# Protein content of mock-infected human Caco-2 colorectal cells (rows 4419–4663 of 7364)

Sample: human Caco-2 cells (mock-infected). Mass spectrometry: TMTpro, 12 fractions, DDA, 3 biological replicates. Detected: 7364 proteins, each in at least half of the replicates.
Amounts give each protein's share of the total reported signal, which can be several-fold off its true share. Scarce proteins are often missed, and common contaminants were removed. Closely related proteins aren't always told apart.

| Symbol | Protein name | Share (ppm) |
| --- | --- | --- |
| GYG2 | Glycogenin-2 | 13 |
| NR2F6 | Nuclear receptor subfamily 2 group F member 6 | 13 |
| RNF34 | E3 ubiquitin-protein ligase RNF34 | 13 |
| BICD2 | Protein bicaudal D homolog 2 | 13 |
| ANKMY2 | Ankyrin repeat and MYND domain-containing protein 2 | 13 |
| CASP4 | Caspase-4 | 13 |
| DDR1 | Epithelial discoidin domain-containing receptor 1 | 13 |
| MLF2 | Myeloid leukemia factor 2 | 13 |
| ATM | Serine-protein kinase ATM | 13 |
| MICALL2 | MICAL-like protein 2 | 13 |
| AKT1S1 | Proline-rich AKT1 substrate 1 | 13 |
| MED17 | Mediator of RNA polymerase II transcription subunit 17 | 13 |
| XYLB | Xylulose kinase | 13 |
| PYCR3 | Pyrroline-5-carboxylate reductase 3 | 13 |
| F3 | Tissue factor | 13 |
| DHX35 | Probable ATP-dependent RNA helicase DHX35 | 13 |
| INPP4B | Inositol polyphosphate 4-phosphatase type II | 13 |
| ERI1 | 3'-5' exoribonuclease 1 | 13 |
| ARL2BP | ADP-ribosylation factor-like protein 2-binding protein | 13 |
| WDR4 | tRNA (guanine-N(7)-)-methyltransferase non-catalytic subunit WDR4 | 13 |
| SKA3 | Spindle and kinetochore-associated protein 3 | 13 |
| KIF5A | Kinesin heavy chain isoform 5A | 13 |
| CHMP4C | Charged multivesicular body protein 4c | 13 |
| MRPL55 | Large ribosomal subunit protein mL55 | 13 |
| RAB11FIP5 | Rab11 family-interacting protein 5 | 13 |
| MADD | MAP kinase-activating death domain protein | 13 |
| PPP1R18 | Phostensin | 13 |
| ZDHHC13 | Palmitoyltransferase ZDHHC13 | 13 |
| RAB6C | Ras-related protein Rab-6C | 13 |
| SOWAHC | Ankyrin repeat domain-containing protein SOWAHC | 13 |
| SLC20A2 | Sodium-dependent phosphate transporter 2 | 13 |
| RALGAPB | Ral GTPase-activating protein subunit beta | 13 |
| CDK5RAP2 | CDK5 regulatory subunit-associated protein 2 | 13 |
| FOXK2 | Forkhead box protein K2 | 13 |
| SPDL1 | Protein Spindly | 13 |
| SLC7A6 | Y+L amino acid transporter 2 | 13 |
| ATPAF2 | ATP synthase mitochondrial F1 complex assembly factor 2 | 13 |
| CHCHD4 | Mitochondrial intermembrane space import and assembly protein 40 | 13 |
| ABCB10 | ATP-binding cassette sub-family B member 10, mitochondrial | 13 |
| CCN1 | CCN family member 1 | 13 |
| SIPA1L1 | Signal-induced proliferation-associated 1-like protein 1 | 13 |
| DVL2 | Segment polarity protein dishevelled homolog DVL-2 | 13 |
| ZNF552 | Zinc finger protein 552 | 13 |
| HMGN4 | High mobility group nucleosome-binding domain-containing protein 4 | 13 |
| AMFR | E3 ubiquitin-protein ligase AMFR | 13 |
| SLC12A7 | Solute carrier family 12 member 7 | 13 |
| MED12 | Mediator of RNA polymerase II transcription subunit 12 | 13 |
| VPS28 | Vacuolar protein sorting-associated protein 28 homolog | 13 |
| DCTPP1 | dCTP pyrophosphatase 1 | 13 |
| MTMR1 | Phosphatidylinositol-3-phosphate phosphatase MTMR1 | 13 |
| NUDT4 | Diphosphoinositol polyphosphate phosphohydrolase 2 | 13 |
| SFXN4 | Sideroflexin-4 | 13 |
| SRCIN1 | SRC kinase signaling inhibitor 1 | 13 |
| DCP1A | mRNA-decapping enzyme 1A | 13 |
| JMJD1C | Probable JmjC domain-containing histone demethylation protein 2C | 13 |
| TSPYL1 | Testis-specific Y-encoded-like protein 1 | 13 |
| GRB10 | Growth factor receptor-bound protein 10 | 13 |
| CCPG1 | Cell cycle progression protein 1 | 13 |
| SARAF | Store-operated calcium entry-associated regulatory factor | 13 |
| ATP7B | Copper-transporting ATPase 2 | 13 |
| TAF4 | Transcription initiation factor TFIID subunit 4 | 13 |
| VPS39 | Vam6/Vps39-like protein | 13 |
| MAGI1 | Membrane-associated guanylate kinase, WW and PDZ domain-containing protein 1 | 13 |
| GALNS | N-acetylgalactosamine-6-sulfatase | 13 |
| RPRD1A | Regulation of nuclear pre-mRNA domain-containing protein 1A | 13 |
| MEF2D | Myocyte-specific enhancer factor 2D | 13 |
| LSM7 | U6 snRNA-associated Sm-like protein LSm7 | 13 |
| GEMIN6 | Gem-associated protein 6 | 13 |
| RCOR3 | REST corepressor 3 | 13 |
| CBR4 | 3-oxoacyl-[acyl-carrier-protein] reductase | 13 |
| PXMP2 | Peroxisomal membrane protein 2 | 13 |
| PPP2R2D | Serine/threonine-protein phosphatase 2A 55 kDa regulatory subunit B delta isoform | 13 |
| BDH2 | Dehydrogenase/reductase SDR family member 6 | 13 |
| PANX1 | Pannexin-1 | 13 |
| KNSTRN | Small kinetochore-associated protein | 13 |
| MED16 | Mediator of RNA polymerase II transcription subunit 16 | 13 |
| PIK3C3 | Phosphatidylinositol 3-kinase catalytic subunit type 3 | 13 |
| PPT2 | Lysosomal thioesterase PPT2 | 13 |
| ENY2 | Transcription and mRNA export factor ENY2 | 13 |
| VMA12 | Vacuolar ATPase assembly protein VMA12 | 13 |
| SLC1A1 | Excitatory amino acid transporter 3 | 13 |
| LIPH | Lipase member H | 13 |
| ECSIT | Evolutionarily conserved signaling intermediate in Toll pathway, mitochondrial | 13 |
| EIF1AD | Probable RNA-binding protein EIF1AD | 13 |
| TDP1 | Tyrosyl-DNA phosphodiesterase 1 | 13 |
| GPATCH1 | G patch domain-containing protein 1 | 13 |
| TINAGL1 | Tubulointerstitial nephritis antigen-like | 13 |
| AS3MT | Arsenite methyltransferase | 12 |
| HIRA | Protein HIRA | 12 |
| NNMT | Nicotinamide N-methyltransferase | 12 |
| MED6 | Mediator of RNA polymerase II transcription subunit 6 | 12 |
| TERF2IP | Telomeric repeat-binding factor 2-interacting protein 1 | 12 |
| TMLHE | Trimethyllysine dioxygenase, mitochondrial | 12 |
| HSPA1L | Heat shock 70 kDa protein 1-like | 12 |
| MICAL3 | [F-actin]-monooxygenase MICAL3 | 12 |
| TSPAN14 | Tetraspanin-14 | 12 |
| ELP2 | Elongator complex protein 2 | 12 |
| KALRN | Kalirin | 12 |
| PIEZO1 | Piezo-type mechanosensitive ion channel component 1 | 12 |
| ARSB | Arylsulfatase B | 12 |
| DNMT3B | DNA (cytosine-5)-methyltransferase 3B | 12 |
| ETNK1 | Ethanolamine kinase 1 | 12 |
| C11orf68 | UPF0696 protein C11orf68 | 12 |
| EZH2 | Histone-lysine N-methyltransferase EZH2 | 12 |
| EHD2 | EH domain-containing protein 2 | 12 |
| NCAPH2 | Condensin-2 complex subunit H2 | 12 |
| KLHDC4 | Kelch domain-containing protein 4 | 12 |
| NACC1 | Nucleus accumbens-associated protein 1 | 12 |
| TRIM71 | E3 ubiquitin-protein ligase TRIM71 | 12 |
| DPH1 | 2-(3-amino-3-carboxypropyl)histidine synthase subunit 1 | 12 |
| SPAST | Spastin | 12 |
| TANC1 | Protein TANC1 | 12 |
| RAB15 | Ras-related protein Rab-15 | 12 |
| NAA30 | N-alpha-acetyltransferase 30 | 12 |
| PRMT7 | Protein arginine N-methyltransferase 7 | 12 |
| C17orf75 | Protein Njmu-R1 | 12 |
| PARP4 | Protein mono-ADP-ribosyltransferase PARP4 | 12 |
| CA8 | Carbonic anhydrase-related protein | 12 |
| BRD8 | Bromodomain-containing protein 8 | 12 |
| MTIF3 | Translation initiation factor IF-3, mitochondrial | 12 |
| RABEP2 | Rab GTPase-binding effector protein 2 | 12 |
| RXRA | Retinoic acid receptor RXR-alpha | 12 |
| C1orf174 | UPF0688 protein C1orf174 | 12 |
| POLA1 | DNA polymerase alpha catalytic subunit | 12 |
| PKN1 | Serine/threonine-protein kinase N1 | 12 |
| PLCD3 | 1-phosphatidylinositol 4,5-bisphosphate phosphodiesterase delta-3 | 12 |
| MAP2K7 | Dual specificity mitogen-activated protein kinase kinase 7 | 12 |
| RNF25 | E3 ubiquitin-protein ligase RNF25 | 12 |
| GATD1 | Glutamine amidotransferase-like class 1 domain-containing protein 1 | 12 |
| FUNDC1 | FUN14 domain-containing protein 1 | 12 |
| DOCK5 | Dedicator of cytokinesis protein 5 | 12 |
| PHAX | Phosphorylated adapter RNA export protein | 12 |
| MKRN2 | E3 ubiquitin-protein ligase makorin-2 | 12 |
| S100P | Protein S100-P | 12 |
| PAFAH2 | Platelet-activating factor acetylhydrolase 2, cytoplasmic | 12 |
| WWC1 | Protein KIBRA | 12 |
| ZNF217 | Zinc finger protein 217 | 12 |
| ZNF451 | E3 SUMO-protein ligase ZNF451 | 12 |
| UAP1L1 | UDP-N-acetylhexosamine pyrophosphorylase-like protein 1 | 12 |
| TNIK | TRAF2 and NCK-interacting protein kinase | 12 |
| NSMCE3 | Non-structural maintenance of chromosomes element 3 homolog | 12 |
| SMPD1 | Sphingomyelin phosphodiesterase | 12 |
| ATF7IP | Activating transcription factor 7-interacting protein 1 | 12 |
| PIK3R1 | Phosphatidylinositol 3-kinase regulatory subunit alpha | 12 |
| PARL | Presenilin-associated rhomboid-like protein, mitochondrial | 12 |
| ITGA1 | Integrin alpha-1 | 12 |
| ASCC2 | Activating signal cointegrator 1 complex subunit 2 | 12 |
| CDC42EP4 | Cdc42 effector protein 4 | 12 |
| UPF3B | Regulator of nonsense transcripts 3B | 12 |
| VPS4A | Vacuolar protein sorting-associated protein 4A | 12 |
| SLC19A1 | Reduced folate transporter | 12 |
| GYS2 | Glycogen [starch] synthase, liver | 12 |
| DDA1 | DET1- and DDB1-associated protein 1 | 12 |
| NDE1 | Nuclear distribution protein nudE homolog 1 | 12 |
| RXRB | Retinoic acid receptor RXR-beta | 12 |
| BAG5 | BAG family molecular chaperone regulator 5 | 12 |
| TRAPPC5 | Trafficking protein particle complex subunit 5 | 12 |
| COG7 | Conserved oligomeric Golgi complex subunit 7 | 12 |
| FHL3 | Four and a half LIM domains protein 3 | 12 |
| RBPJ | Recombining binding protein suppressor of hairless | 12 |
| ATG2A | Autophagy-related protein 2 homolog A | 12 |
| MTRR | Methionine synthase reductase | 12 |
| FRYL | Protein furry homolog-like | 12 |
| VPS50 | Syndetin | 12 |
| CLK1 | Dual specificity protein kinase CLK1 | 12 |
| VRK3 | Serine/threonine-protein kinase VRK3 | 12 |
| PLA2G4A | Cytosolic phospholipase A2 | 12 |
| RAB3IP | Rab-3A-interacting protein | 12 |
| TMEM68 | DGAT1/2-independent enzyme synthesizing storage lipids | 12 |
| MMTAG2 | Multiple myeloma tumor-associated protein 2 | 12 |
| FOXP4 | Forkhead box protein P4 | 12 |
| DIAPH3 | Protein diaphanous homolog 3 | 12 |
| CZIB | CXXC motif containing zinc binding protein | 12 |
| BAG4 | BAG family molecular chaperone regulator 4 | 12 |
| PLEKHA6 | Pleckstrin homology domain-containing family A member 6 | 12 |
| STARD7 | StAR-related lipid transfer protein 7, mitochondrial | 12 |
| UBQLN1 | Ubiquilin-1 | 12 |
| NID1 | Nidogen-1 | 12 |
| TXNL4B | Thioredoxin-like protein 4B | 12 |
| CAPS | Calcyphosin | 12 |
| ITPK1 | Inositol-tetrakisphosphate 1-kinase | 12 |
| PLBD1 | Phospholipase B-like 1 | 12 |
| BRCC3 | Lys-63-specific deubiquitinase BRCC36 | 12 |
| GNAQ | Guanine nucleotide-binding protein G(q) subunit alpha | 12 |
| ZCCHC3 | Zinc finger CCHC domain-containing protein 3 | 12 |
| TMEM9 | Proton-transporting V-type ATPase complex assembly regulator TMEM9 | 12 |
| MB21D2 | Nucleotidyltransferase MB21D2 | 12 |
| ABT1 | Activator of basal transcription 1 | 12 |
| CNOT7 | CCR4-NOT transcription complex subunit 7 | 12 |
| DIAPH2 | Protein diaphanous homolog 2 | 12 |
| CHEK2 | Serine/threonine-protein kinase Chk2 | 12 |
| SBF1 | Myotubularin-related protein 5 | 12 |
| ATP7A | Copper-transporting ATPase 1 | 12 |
| DCAF11 | DDB1- and CUL4-associated factor 11 | 12 |
| TUFT1 | Tuftelin | 12 |
| EML2 | Echinoderm microtubule-associated protein-like 2 | 12 |
| QSOX1 | Sulfhydryl oxidase 1 | 12 |
| ANKRD22 | Ankyrin repeat domain-containing protein 22 | 12 |
| ARSA | Arylsulfatase A | 12 |
| MYD88 | Myeloid differentiation primary response protein MyD88 | 12 |
| ELMO3 | Engulfment and cell motility protein 3 | 12 |
| NUDT2 | Bis(5'-nucleosyl)-tetraphosphatase [asymmetrical] | 11 |
| EEPD1 | Endonuclease/exonuclease/phosphatase family domain-containing protein 1 | 11 |
| C2orf49 | Ashwin | 11 |
| CASP3 | Caspase-3 | 11 |
| HELZ | Probable helicase with zinc finger domain | 11 |
| PDXP | Chronophin | 11 |
| DSN1 | Kinetochore-associated protein DSN1 homolog | 11 |
| ZZEF1 | Zinc finger ZZ-type and EF-hand domain-containing protein 1 | 11 |
| BRAP | BRCA1-associated protein | 11 |
| MIDEAS | Mitotic deacetylase-associated SANT domain protein | 11 |
| THG1L | Probable tRNA(His) guanylyltransferase | 11 |
| FRA10AC1 | Protein FRA10AC1 | 11 |
| TRIM27 | Zinc finger protein RFP | 11 |
| SLC16A3 | Monocarboxylate transporter 4 | 11 |
| CUSTOS | Protein CUSTOS | 11 |
| TBP | TATA-box-binding protein | 11 |
| MRPL54 | Large ribosomal subunit protein mL54 | 11 |
| SLC41A3 | Solute carrier family 41 member 3 | 11 |
| PSMG3 | Proteasome assembly chaperone 3 | 11 |
| PMS2 | Mismatch repair endonuclease PMS2 | 11 |
| SUDS3 | Sin3 histone deacetylase corepressor complex component SDS3 | 11 |
| RDH10 | Retinol dehydrogenase 10 | 11 |
| GTF2H2 | General transcription factor IIH subunit 2 | 11 |
| CCNB2 | G2/mitotic-specific cyclin-B2 | 11 |
| POLG | DNA polymerase subunit gamma-1 | 11 |
| RPL22L1 | Ribosomal protein eL22-like | 11 |
| TRAPPC11 | Trafficking protein particle complex subunit 11 | 11 |
| CAP2 | Adenylyl cyclase-associated protein 2 | 11 |
| DCTN6 | Dynactin subunit 6 | 11 |
| ALG11 | GDP-Man:Man(3)GlcNAc(2)-PP-Dol alpha-1,2-mannosyltransferase | 11 |
| YTHDC2 | 3'-5' RNA helicase YTHDC2 | 11 |
| PPIL3 | Peptidyl-prolyl cis-trans isomerase-like 3 | 11 |
| TTC17 | Tetratricopeptide repeat protein 17 | 11 |
| TEX30 | Testis-expressed protein 30 | 11 |
| MTHFSD | Methenyltetrahydrofolate synthase domain-containing protein | 11 |
| SMTN | Smoothelin | 11 |
| WDR41 | WD repeat-containing protein 41 | 11 |
| SETX | Probable helicase senataxin | 11 |
| ABCB8 | Mitochondrial potassium channel ATP-binding subunit | 11 |
| ARB2A | Cotranscriptional regulator ARB2A | 11 |
| MIOS | GATOR2 complex protein MIOS | 11 |
| ZNF592 | Zinc finger protein 592 | 11 |
| DAPK3 | Death-associated protein kinase 3 | 11 |
| CACUL1 | CDK2-associated and cullin domain-containing protein 1 | 11 |